leu1 – 3-isopropylmalate dehydrogenase in Schizosaccharomyces pombe

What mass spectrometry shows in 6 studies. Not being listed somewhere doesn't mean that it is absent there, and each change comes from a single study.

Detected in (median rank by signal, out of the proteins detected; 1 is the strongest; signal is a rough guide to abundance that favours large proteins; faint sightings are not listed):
cultured cells  #330 of 2400 (4 studies, 160 to 720)

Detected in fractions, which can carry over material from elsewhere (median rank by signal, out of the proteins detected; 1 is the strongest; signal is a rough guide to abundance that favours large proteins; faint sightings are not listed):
cultured cells, culture medium  #660 of 2800 (1 study)

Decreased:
thiamine (6 h, slp1 repression) vs 0 h [fission yeast p41-nmt1:slp1 cells grown in EMM]: 2-fold (n=4)
phosphate-free medium for 4 h vs before starvation [Schizosaccharomyces pombe whole-cell lysates]: 1.9-fold
phosphate-free medium for 8 h vs before starvation [Schizosaccharomyces pombe whole-cell lysates]: 3.6-fold
phosphate-free medium for 12 h vs before starvation [Schizosaccharomyces pombe whole-cell lysates]: 4.6-fold
phosphate-free medium for 24 h vs before starvation [Schizosaccharomyces pombe whole-cell lysates]: 6.3-fold